Pseudomonas aeruginosa PA14_64520, Putative bacterioferritin [A0A0H2ZHY7]

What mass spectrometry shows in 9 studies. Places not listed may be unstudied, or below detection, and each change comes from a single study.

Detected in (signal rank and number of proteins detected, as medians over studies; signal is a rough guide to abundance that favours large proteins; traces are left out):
* cultured cells  rank 420 of 2400 (7 studies, 52 to 670)

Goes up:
* Pseudomonas aeruginosa PA14 liquid cultures; 6 h vs 1 h of growth: 7-fold (n=4)
* Pseudomonas aeruginosa PA14 liquid cultures; 10 h vs 1 h of growth: 3.1-fold (n=4)

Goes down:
* Pseudomonas aeruginosa PA14 cultures; SsoPox W263I lactonase vs inactive SsoPox 5A8: 2.8-fold (n=4)
* Pseudomonas aeruginosa PA14 cultures; GcL lactonase vs inactive SsoPox 5A8: 3.7-fold (n=4)
* Pseudomonas aeruginosa PA14 cultures; SsoPox W263I plus GcL lactonases vs inactive SsoPox 5A8: 2.7-fold (n=4)
* Pseudomonas aeruginosa UCBPP-PA14 cells in MOPS minimal medium; nutrient-replete growth vs 48 h nitrogen starvation: 19-fold (n=4)